== Xenopus laevis gdi2.S Rab GDP dissociation inhibitor ==

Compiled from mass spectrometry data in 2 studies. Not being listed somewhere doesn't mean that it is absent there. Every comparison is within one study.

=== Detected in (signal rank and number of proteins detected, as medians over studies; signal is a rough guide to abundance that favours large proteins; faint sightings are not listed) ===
* oocytes: rank 680 of 5100 (1 study)
* animal cap blastomeres: rank 260 of 740 (1 study)

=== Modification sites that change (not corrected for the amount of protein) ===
* S439 phosphorylation (A0A1L8GTQ4): progesterone-matured Xenopus laevis oocytes injected with HA-TRIM21 mRNA | Gwl depletion vs control antibody, at germinal vesicle breakdown | 4.6-fold lower (n=5)
* S439 phosphorylation (A0A1L8GTQ4): progesterone-matured Xenopus laevis oocytes injected with HA-TRIM21 mRNA | Gwl depletion vs control antibody, 4 h after germinal vesicle breakdown | 16-fold lower (n=5)